# Pseudomonas aeruginosa maeA, NAD-dependent malic enzyme

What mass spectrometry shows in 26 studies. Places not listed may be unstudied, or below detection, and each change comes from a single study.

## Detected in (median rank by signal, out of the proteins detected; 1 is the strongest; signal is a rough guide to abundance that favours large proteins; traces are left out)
• cultured cells	#450 of 2600 (21 studies, middle half 350 to 640)
• pellicle biofilm	#410 of 1800 (1 study)
• cultured cells (Pseudomonas aeruginosa with Pseudomonas phage phiKZ)	#820 of 3000 (2 studies, 660 to 970)
• cultured cells (Pseudomonas aeruginosa with Pseudomonas phage WCHPA-P1)	#1000 of 3400 (1 study)
• intracellular in epithelial cells (Pseudomonas aeruginosa with Homo sapiens)	#1500 of 4200 (1 study)

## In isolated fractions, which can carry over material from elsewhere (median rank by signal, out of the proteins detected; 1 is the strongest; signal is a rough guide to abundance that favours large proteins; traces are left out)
• cultured cells, membranes	#720 of 3600 (1 study)
• cultured cells, soluble fraction	#570 of 2200 (1 study)

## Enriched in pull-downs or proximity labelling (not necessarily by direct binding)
• probe-labelled, biotin-enriched proteins from Pseudomonas aeruginosa PAO1 cells; heme probe IW02 vs DMSO: 2.2x (n=4)